fkbp39 – FK506-binding protein 39 kDa, Schizosaccharomyces pombe [O74191]

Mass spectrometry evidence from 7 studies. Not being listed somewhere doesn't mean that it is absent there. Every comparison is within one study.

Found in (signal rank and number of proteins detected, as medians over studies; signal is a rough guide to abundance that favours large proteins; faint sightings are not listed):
cultured cells  rank 410 of 1800 (4 studies, 160 to 630)

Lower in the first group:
Schizosaccharomyces pombe whole-cell lysates | phosphate-free medium for 4 h vs before starvation | 1.9-fold
Schizosaccharomyces pombe whole-cell lysates | phosphate-free medium for 8 h vs before starvation | 2.7-fold
Schizosaccharomyces pombe whole-cell lysates | phosphate-free medium for 12 h vs before starvation | 2.6-fold
Schizosaccharomyces pombe whole-cell lysates | phosphate-free medium for 24 h vs before starvation | 2.3-fold
culture medium of Schizosaccharomyces pombe cells grown in defined synthetic medium for 12 h | phosphate starvation for 12 h vs phosphate-replete medium | 1.5-fold (n=3)

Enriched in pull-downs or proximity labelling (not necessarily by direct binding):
anti-GFP pull-downs from fission yeast cells | Hap2-GFP pull-down vs untagged control | 30-fold (n=3)